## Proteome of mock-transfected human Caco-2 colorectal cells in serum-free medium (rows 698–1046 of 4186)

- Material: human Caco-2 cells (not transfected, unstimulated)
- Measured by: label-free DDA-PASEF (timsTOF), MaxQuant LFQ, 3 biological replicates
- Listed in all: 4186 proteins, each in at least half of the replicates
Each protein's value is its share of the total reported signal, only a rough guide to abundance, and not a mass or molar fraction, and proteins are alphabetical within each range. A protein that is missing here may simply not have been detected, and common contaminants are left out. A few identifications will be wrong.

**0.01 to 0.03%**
gene	protein
AAAS	Aladin
AAMP	Angio-associated migratory cell protein
AAR2	Protein AAR2 homolog
ABHD10	Palmitoyl-protein thioesterase ABHD10, mitochondrial
ABI1	Abl interactor 1
ACACA	Acetyl-CoA carboxylase 1
ACBD3	Golgi resident protein GCP60
ACOT7	Cytosolic acyl coenzyme A thioester hydrolase
ACP1	Low molecular weight phosphotyrosine protein phosphatase
ACSL4	Long-chain-fatty-acid--CoA ligase 4
ACTR1A	Alpha-centractin
ADH5	Alcohol dehydrogenase class-3
ADK	Adenosine kinase
ADSL	Adenylosuccinate lyase
AGMAT	Guanidino acid hydrolase, mitochondrial
AGPS	Alkyldihydroxyacetonephosphate synthase, peroxisomal
AIFM1	Apoptosis-inducing factor 1, mitochondrial
AIMP1	Aminoacyl tRNA synthase complex-interacting multifunctional protein 1
AK4	Adenylate kinase 4, mitochondrial
ALDH1B1	Aldehyde dehydrogenase X, mitochondrial
ANP32A	Acidic leucine-rich nuclear phosphoprotein 32 family member A
AP1M1	AP-1 complex subunit mu-1
APMAP	Adipocyte plasma membrane-associated protein
APOE	Apolipoprotein E
ARL1	ADP-ribosylation factor-like protein 1
ASNS	Asparagine synthetase [glutamine-hydrolyzing]
ATP6V1B2	V-type proton ATPase subunit B, brain isoform
ATXN2L	Ataxin-2-like protein
BCAT1	Branched-chain-amino-acid aminotransferase, cytosolic
BLMH	Bleomycin hydrolase
BLVRB	Flavin reductase (NADPH)
BRD8	Bromodomain-containing protein 8
BZW1	eIF5-mimic protein 2
CALD1	Caldesmon
CALM3/CALM2/CALM1	Calmodulin-3
CALU	Calumenin
CAMK2D	Calcium/calmodulin-dependent protein kinase type II subunit delta
CAPN2	Calpain-2 catalytic subunit
CARM1	Histone-arginine methyltransferase CARM1
CARMIL1	F-actin-uncapping protein LRRC16A
CAT	Catalase
CBR1	Carbonyl reductase [NADPH] 1
CCDC6	Coiled-coil domain-containing protein 6
CD2AP	CD2-associated protein
CDK6	Cyclin-dependent kinase 6
CELF1	CUGBP Elav-like family member 1
CFL2	Cofilin-2
CGN	Cingulin
CHD4	Chromodomain-helicase-DNA-binding protein 4
CKAP4	Cytoskeleton-associated protein 4
CKAP5	Cytoskeleton-associated protein 5
CLIC4	Chloride intracellular channel protein 4
CLINT1	Clathrin interactor 1
CLTA	Clathrin light chain A
CLUH	Clustered mitochondria protein homolog
CNN2	Calponin-2
COG3	Conserved oligomeric Golgi complex subunit 3
COG5	Conserved oligomeric Golgi complex subunit 5
COPS7A	COP9 signalosome complex subunit 7a
CPSF6	Cleavage and polyadenylation specificity factor subunit 6
CSNK2A2	Casein kinase II subunit alpha'
CSNK2B	Casein kinase II subunit beta
CT47A1	Cancer/testis antigen 47A
CTNNB1	Catenin beta-1
CTNNBL1	Beta-catenin-like protein 1
CTNND1	Catenin delta-1
CTPS1	CTP synthase 1
CTSC	Dipeptidyl peptidase 1
CUL4A	Cullin-4A
CYB5B	Cytochrome b5 type B
CYB5R3	NADH-cytochrome b5 reductase 3
CYP51A1	Lanosterol 14-alpha demethylase
DBNL	Drebrin-like protein
DCAF5	DDB1- and CUL4-associated factor 5
DCXR	L-xylulose reductase
DDAH2	Putative hydrolase DDAH2
DDOST	Dolichyl-diphosphooligosaccharide--protein glycosyltransferase 48 kDa subunit
DDX1	ATP-dependent RNA helicase DDX1
DDX46	Probable ATP-dependent RNA helicase DDX46
DEK	Protein DEK
DHX15	ATP-dependent RNA helicase DHX15
DIAPH1	Protein diaphanous homolog 1
DIS3	Exosome complex exonuclease RRP44
DNAJA2	DnaJ homolog subfamily A member 2
DNAJB1	DnaJ homolog subfamily B member 1
DNAJB11	DnaJ homolog subfamily B member 11
DNAJB6	DnaJ homolog subfamily B member 6
DNAJC7	DnaJ homolog subfamily C member 7
DNAJC9	DnaJ homolog subfamily C member 9
DNM1L	Dynamin-1-like protein
DOCK4	Dedicator of cytokinesis protein 4
DPP4	Dipeptidyl peptidase 4
DRG1	Developmentally-regulated GTP-binding protein 1
DSP	Desmoplakin
DUT	Deoxyuridine 5'-triphosphate nucleotidohydrolase, mitochondrial
DYNC1I2	Cytoplasmic dynein 1 intermediate chain 2
DYNLL1	Dynein light chain 1, cytoplasmic
ECI1	Enoyl-CoA delta isomerase 1, mitochondrial
EFTUD2	116 kDa U5 small nuclear ribonucleoprotein component
EIF1/EIF1B	Eukaryotic translation initiation factor 1
EIF2A	Eukaryotic translation initiation factor 2A
EIF2B2	Translation initiation factor eIF2B subunit beta
EIF2S2	Eukaryotic translation initiation factor 2 subunit 2
EIF3D	Eukaryotic translation initiation factor 3 subunit D
EIF3E	Eukaryotic translation initiation factor 3 subunit E
EIF3H	Eukaryotic translation initiation factor 3 subunit H
EIF4E	Eukaryotic translation initiation factor 4E
EIF4G2	Eukaryotic translation initiation factor 4 gamma 2
EIF5	Eukaryotic translation initiation factor 5
ELAVL1	ELAV-like protein 1
EMG1	Ribosomal RNA small subunit methyltransferase NEP1
EPCAM	Epithelial cell adhesion molecule
ERH	Enhancer of rudimentary homolog
ERP44	Endoplasmic reticulum resident protein 44
ESD	S-formylglutathione hydrolase
ESYT1	Extended synaptotagmin-1
ETF1	Eukaryotic peptide chain release factor subunit 1
EXOC4	Exocyst complex component 4
FAM98B	Protein FAM98B
FBXO2	F-box only protein 2
FN1	Fibronectin
FOXP1	Forkhead box protein P1
FUBP1	Far upstream element-binding protein 1
GALE	UDP-glucose 4-epimerase
GALK1	Galactokinase
GAMT	Guanidinoacetate N-methyltransferase
GCN1	Stalled ribosome sensor GCN1
GEMIN5	Gem-associated protein 5
GNPDA1	Glucosamine-6-phosphate deaminase 1
GPT2	Alanine aminotransferase 2
GRPEL1	GrpE protein homolog 1, mitochondrial
GSN	Gelsolin
GSS	Glutathione synthetase
GSTK1	Glutathione S-transferase kappa 1
GTF2I	General transcription factor II-I
H1-5	Histone H1.5
H2BC18/H2BC9/H2BC12/…	Histone H2B type 2-F
HADH	Hydroxyacyl-coenzyme A dehydrogenase, mitochondrial
HARS1	Histidine--tRNA ligase, cytoplasmic
HDAC1	Histone deacetylase 1
HDGFL2	Hepatoma-derived growth factor-related protein 2
HEBP1	Heme-binding protein 1
HEXB	Beta-hexosaminidase subunit beta
HEXIM1	Protein HEXIM1
HIBADH	3-hydroxyisobutyrate dehydrogenase, mitochondrial
HIBCH	3-hydroxyisobutyryl-CoA hydrolase, mitochondrial
HIKESHI	Protein Hikeshi
HINT1	Adenosine 5'-monophosphoramidase HINT1
HKDC1	Hexokinase HKDC1
HM13	Signal peptide peptidase
HNRNPA0	Heterogeneous nuclear ribonucleoprotein A0
HNRNPA3	Heterogeneous nuclear ribonucleoprotein A3
HNRNPUL1	Heterogeneous nuclear ribonucleoprotein U-like protein 1
HPRT1	Hypoxanthine-guanine phosphoribosyltransferase
HSD17B11	Estradiol 17-beta-dehydrogenase 11
HSPA2	Heat shock-related 70 kDa protein 2
HSPB1	Heat shock protein beta-1
HSPBP1	Hsp70-binding protein 1
HTATIP2	Protein HTATIP2
IARS1	Isoleucine--tRNA ligase, cytoplasmic
IDE	Insulin-degrading enzyme
IDH3A	Isocitrate dehydrogenase [NAD] subunit alpha, mitochondrial
IPO4	Importin-4
ITPKC	Inositol-trisphosphate 3-kinase C
KDELR1	ER lumen protein-retaining receptor 1
KIAA1217	Sickle tail protein homolog
KPNA3	Importin subunit alpha-4
LAP3	Cytosol aminopeptidase
LARS1	Leucine--tRNA ligase, cytoplasmic
LMAN2	Vesicular integral-membrane protein VIP36
LMNA	Prelamin-A/C
LRBA	Lipopolysaccharide-responsive and beige-like anchor protein
LRP2	Low-density lipoprotein receptor-related protein 2
LRPAP1	Alpha-2-macroglobulin receptor-associated protein
LRRC47	Leucine-rich repeat-containing protein 47
LSM2	U6 snRNA-associated Sm-like protein LSm2
MAP2K2	Dual specificity mitogen-activated protein kinase kinase 2
MAP4K5	Mitogen-activated protein kinase kinase kinase kinase 5
MAPK1	Mitogen-activated protein kinase 1
MAT2A	S-adenosylmethionine synthase isoform type-2
MCM5	DNA replication licensing factor MCM5
ME1	NADP-dependent malic enzyme
MEN1	Menin
MOB1A/MOB1B	MOB kinase activator 1A
MPST	3-mercaptopyruvate sulfurtransferase
MSH6	DNA mismatch repair protein Msh6
MVD	Diphosphomevalonate decarboxylase
MYH10	Myosin-10
NAA15	N-alpha-acetyltransferase 15, NatA auxiliary subunit
NAE1	NEDD8-activating enzyme E1 regulatory subunit
NAMPT	Nicotinamide phosphoribosyltransferase
NARS1	Asparagine--tRNA ligase, cytoplasmic
NAXE	NAD(P)H-hydrate epimerase
NEDD8	Ubiquitin-like protein NEDD8
NIFK	MKI67 FHA domain-interacting nucleolar phosphoprotein
NIPSNAP1	Protein NipSnap homolog 1
NIPSNAP2	Protein NipSnap homolog 2
NMI	N-myc-interactor
NMT1	Glycylpeptide N-tetradecanoyltransferase 1
NOLC1	Nucleolar and coiled-body phosphoprotein 1
NOMO2/NOMO3	BOS complex subunit NOMO2
NOP58	Nucleolar protein 58
NSFL1C	NSFL1 cofactor p47
NUP93	Nuclear pore complex protein Nup93
OSBP	Oxysterol-binding protein 1
P4HA1	Prolyl 4-hydroxylase subunit alpha-1
PAFAH1B2	Platelet-activating factor acetylhydrolase IB subunit alpha2
PAFAH1B3	Platelet-activating factor acetylhydrolase IB subunit alpha1
PAPSS1	Bifunctional 3'-phosphoadenosine 5'-phosphosulfate synthase 1
PCMT1	Protein-L-isoaspartate(D-aspartate) O-methyltransferase
PDAP1	28 kDa heat- and acid-stable phosphoprotein
PDLIM5	PDZ and LIM domain protein 5
PDXDC1	Pyridoxal-dependent decarboxylase domain-containing protein 1
PDXK	Pyridoxal kinase
PEBP1	Phosphatidylethanolamine-binding protein 1
PEPD	Xaa-Pro dipeptidase
PGRMC1	Membrane-associated progesterone receptor component 1
PGRMC2	Membrane-associated progesterone receptor component 2
PIAS2	E3 SUMO-protein ligase PIAS2
PKP3	Plakophilin-3
POFUT1	GDP-fucose protein O-fucosyltransferase 1
POLDIP2	Polymerase delta-interacting protein 2
PPIL1	Peptidyl-prolyl cis-trans isomerase-like 1
PPME1	Protein phosphatase methylesterase 1
PPP2R5D	Serine/threonine-protein phosphatase 2A 56 kDa regulatory subunit delta isoform
PPP6R3	Serine/threonine-protein phosphatase 6 regulatory subunit 3
PPT1	Palmitoyl-protein thioesterase 1
PRCP	Lysosomal Pro-X carboxypeptidase
PREP	Prolyl endopeptidase
PREPL	Prolyl endopeptidase-like
PRPF40A	Pre-mRNA-processing factor 40 homolog A
PRPF8	Pre-mRNA-processing-splicing factor 8
PSMA4	Proteasome subunit alpha type-4
PSMB6	Proteasome subunit beta type-6
PSMD12	26S proteasome non-ATPase regulatory subunit 12
PSMD14	26S proteasome non-ATPase regulatory subunit 14
PSMD5	26S proteasome non-ATPase regulatory subunit 5
PSMD7	26S proteasome non-ATPase regulatory subunit 7
PSMD8	26S proteasome non-ATPase regulatory subunit 8
PSME1	Proteasome activator complex subunit 1
PSME2	Proteasome activator complex subunit 2
PTGR1	Prostaglandin reductase 1
PTPMT1	Phosphatidylglycerophosphatase and protein-tyrosine phosphatase 1
PYCR1	Pyrroline-5-carboxylate reductase 1, mitochondrial
QDPR	Dihydropteridine reductase
RAB1B	Ras-related protein Rab-1B
RAB21	Ras-related protein Rab-21
RAB2A	Ras-related protein Rab-2A
RAD18	E3 ubiquitin-protein ligase RAD18
RAD50	DNA repair protein RAD50
RBM14	RNA-binding protein 14
RBM39	RNA-binding protein 39
RBM46	Probable RNA-binding protein 46
RCC1	Regulator of chromosome condensation
RCC2	Protein RCC2
RCN1	Reticulocalbin-1
RDH11	Retinol dehydrogenase 11
RER1	Protein RER1
RPA1	Replication protein A 70 kDa DNA-binding subunit
RPL34	Large ribosomal subunit protein eL34
RPL35A	Large ribosomal subunit protein eL33
RPL39P5/RPL39	Putative ribosomal protein eL39-like 5
RPRD1B	Regulation of nuclear pre-mRNA domain-containing protein 1B
RTRAF	RNA transcription, translation and transport factor protein
SAR1A	Small COPII coat GTPase SAR1A
SARS1	Serine--tRNA ligase, cytoplasmic
SART1	U4/U6.U5 tri-snRNP-associated protein 1
SCRN1	Secernin-1
SEC22B	Vesicle-trafficking protein SEC22b
SEC23IP	SEC23-interacting protein
SEC24C	Protein transport protein Sec24C
SEC61B	Protein transport protein Sec61 subunit beta
SF1	Splicing factor 1
SF3A1	Splicing factor 3A subunit 1
SF3B1	Splicing factor 3B subunit 1
SF3B6	Splicing factor 3B subunit 6
SHMT1	Serine hydroxymethyltransferase, cytosolic
SKP1	S-phase kinase-associated protein 1
SLC1A5	Neutral amino acid transporter B(0)
SLC25A5	ADP/ATP translocase 2
SMC2	Structural maintenance of chromosomes protein 2
SMS	Spermine synthase
SNRNP200	U5 small nuclear ribonucleoprotein 200 kDa helicase
SNRPA	U1 small nuclear ribonucleoprotein A
SNRPB2	U2 small nuclear ribonucleoprotein B''
SNRPD2	Small nuclear ribonucleoprotein Sm D2
SNRPD3	Small nuclear ribonucleoprotein Sm D3
SNRPE	Small nuclear ribonucleoprotein E
SNRPF	Small nuclear ribonucleoprotein F
SNX2	Sorting nexin-2
SNX5	Sorting nexin-5
SNX6	Sorting nexin-6
SPATS2L	SPATS2-like protein
SPR	Sepiapterin reductase
SRP54	Signal recognition particle subunit SRP54
SRP68	Signal recognition particle subunit SRP68
SRPK1	SRSF protein kinase 1
SRRT	Serrate RNA effector molecule homolog
SRSF1	Serine/arginine-rich splicing factor 1
STAU1	Double-stranded RNA-binding protein Staufen homolog 1
STMN1	Stathmin
STT3A	Dolichyl-diphosphooligosaccharide--protein glycosyltransferase subunit STT3A
SUPT16H	FACT complex subunit SPT16
SUPV3L1	ATP-dependent RNA helicase SUPV3L1, mitochondrial
SURF4	Surfeit locus protein 4
TBC1D4	TBC1 domain family member 4
TBCB	Tubulin-folding cofactor B
TBRG4	FAST kinase domain-containing protein 4
TES	Testin
TFG	Protein TFG
TIMM44	Mitochondrial import inner membrane translocase subunit TIM44
TM9SF3	Transmembrane 9 superfamily member 3
TM9SF4	Transmembrane 9 superfamily member 4
TMA7	Translation machinery-associated protein 7
TMED9	Transmembrane emp24 domain-containing protein 9
TMX1	Thioredoxin-related transmembrane protein 1
TPM2	Tropomyosin beta chain
TPP2	Tripeptidyl-peptidase 2
TPR	Nucleoprotein TPR
TRIM25	E3 ubiquitin/ISG15 ligase TRIM25
TSR1	Pre-rRNA-processing protein TSR1 homolog
TTLL12	Tubulin--tyrosine ligase-like protein 12
TUBA4A	Tubulin alpha-4A chain
U2AF1	Splicing factor U2AF 35 kDa subunit
UBE2C	Ubiquitin-conjugating enzyme E2 C
UBE2I	SUMO-conjugating enzyme UBC9
UBE2K	Ubiquitin-conjugating enzyme E2 K
UBE2L3	Ubiquitin-conjugating enzyme E2 L3
UBE2Z	Ubiquitin-conjugating enzyme E2 Z
UBE4A	Ubiquitin conjugation factor E4 A
UBTF	Nucleolar transcription factor 1
UGGT1	UDP-glucose:glycoprotein glucosyltransferase 1
UPF1	Regulator of nonsense transcripts 1
UQCRC1	Cytochrome b-c1 complex subunit 1, mitochondrial
USP14	Ubiquitin carboxyl-terminal hydrolase 14
VAMP3	Vesicle-associated membrane protein 3
VAPA	Vesicle-associated membrane protein-associated protein A
VASP	Vasodilator-stimulated phosphoprotein
VAT1	Synaptic vesicle membrane protein VAT-1 homolog
VPS4A	Vacuolar protein sorting-associated protein 4A
WARS1	Tryptophan--tRNA ligase, cytoplasmic
WDR70	WD repeat-containing protein 70
WDR77	Methylosome protein WDR77
WDR82	WD repeat-containing protein 82
XPO5	Exportin-5
YTHDF1	YTH domain-containing family protein 1
ZC3H15	Zinc finger CCCH domain-containing protein 15
ZKSCAN7	Zinc finger protein with KRAB and SCAN domains 7
ZNF207	BUB3-interacting and GLEBS motif-containing protein ZNF207